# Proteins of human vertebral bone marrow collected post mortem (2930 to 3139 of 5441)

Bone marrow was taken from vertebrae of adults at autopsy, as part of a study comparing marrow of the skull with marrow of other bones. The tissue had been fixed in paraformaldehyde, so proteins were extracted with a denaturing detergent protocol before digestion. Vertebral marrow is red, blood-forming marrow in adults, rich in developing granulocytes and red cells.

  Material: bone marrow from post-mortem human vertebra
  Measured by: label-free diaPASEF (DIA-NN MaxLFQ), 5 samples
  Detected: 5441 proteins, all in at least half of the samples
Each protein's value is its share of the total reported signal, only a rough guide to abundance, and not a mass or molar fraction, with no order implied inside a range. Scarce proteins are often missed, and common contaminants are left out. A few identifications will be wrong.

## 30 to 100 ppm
  AAMP
  ABCA7
  ACOX1
  ACOX3
  AKT2
  ALDOC
  ANKRD27
  AP1S1
  AP3M1
  AQR
  ARFGEF1
  ARHGEF18
  ARMC8
  ASS1
  ATG3
  ATP2B4
  ATP6V1G1
  BIN2
  BMP8B/BMP8A
  BTF3
  C1QBP
  C2
  C2CD2L
  C8G
  C9orf78
  CAPG
  CBL
  CCDC25
  CCM2
  CD14
  CD47
  CD93
  CDK4
  CEP290
  CEP43
  CHCHD3
  CHMP5
  CKB
  CLPTM1L
  CMA1
  COMT
  CRNKL1
  CRYL1
  CYRIA
  DBT
  DDI2
  DENND10
  DENND3
  DHX30
  DOP1B
  DPT
  DTX3L
  DZIP3
  EEPD1
  EIF2B3
  EIF2S2
  ERBIN
  EXOC8
  FADD
  FAM114A2
  FAM98B
  GABPA
  GBP1
  GBP5
  GLRX
  GMFB
  GNAI3
  GNL3
  GOLGB1
  GP1BB
  GRPEL1
  GSTT1
  GTF3C2
  GTF3C5
  HACD3
  HAUS6
  HDDC2
  HK2
  HLA-DQB1
  IDH3G
  IFIT5
  IFT122
  IPO8
  IQSEC1
  IRAK3
  IRF2
  JCHAIN
  KHDRBS1
  KIF11
  KIF5C/KIF5B
  KLC4
  LAMTOR4
  LEO1
  LXN
  LYPLA1
  MAGED2
  MCTS1
  METTL5
  MIA2
  MLH1
  MMP2
  MRPL50
  MRPS22
  MRPS28
  MRPS7
  MRTFA
  MTRF1
  MYCBP2
  NAA16/NAA15
  NAGA
  NAIP
  NAP1L1
  NBAS
  NCK2
  NDUFB10
  NELFB
  NENF
  NPTN
  NQO1
  NRP2
  NT5C
  OGFR
  OPTN
  OS9
  PANK4
  PARS2
  PDF
  PDPR
  PDXDC1
  PFKP
  PGAM5
  PHKB
  PIK3AP1
  PMM2
  POLD2
  PPIH
  PPP1R12C
  PRAM1
  PRKAG1
  PRPF4
  PRSS57
  PSMB3
  PTPN1
  PUM2
  RAB11FIP3
  RAB33B
  RAB3A
  RABGGTA
  RAF1/ARAF/BRAF
  RAP1GDS1
  RBCK1
  RFC2
  RIN3
  RPAP3
  RUFY1
  SARS2
  SART1
  SBDS
  SDSL
  SEC16A
  SERPINA5
  SH3BP1
  SLC25A10
  SLC25A37
  SLC25A4
  SLC44A2
  SLC4A1AP
  SMAP2
  SNTB1
  SOS2
  SPCS3
  SPEN
  SPG7
  SRGN
  STAT5B
  STX5
  SULT1A1
  SUPV3L1
  SYPL1
  TAB1
  TBC1D10C
  TESC
  THOC2
  TMEM126A
  TMTC3
  TOMM20
  TOMM5
  TOMM70
  TRIM33
  TRIP4
  TRRAP
  TWF2
  TXNDC9
  UAP1
  UBASH3B
  UBE2K
  UEVLD
  VIPAS39
  VIRMA
  WDR46
  WDR81
  WEE1
  XPO4
  XRN1
  YES1
  YTHDC2
  ZAP70
  ZNF24
  ZNF638
  ZW10